Xenopus laevis ywhaq.S – Ywhaq-prov protein

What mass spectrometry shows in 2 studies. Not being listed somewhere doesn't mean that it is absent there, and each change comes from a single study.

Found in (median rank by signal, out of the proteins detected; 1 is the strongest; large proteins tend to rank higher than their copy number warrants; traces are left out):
D11 blastomere [no. 98 of 430 (1 study)]
animal cap blastomeres [no. 360 of 740 (1 study)]

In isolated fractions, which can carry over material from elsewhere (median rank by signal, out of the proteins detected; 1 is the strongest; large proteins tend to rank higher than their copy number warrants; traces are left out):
D11 blastomere, aspirated subcellular portion [no. 96 of 1200 (1 study)]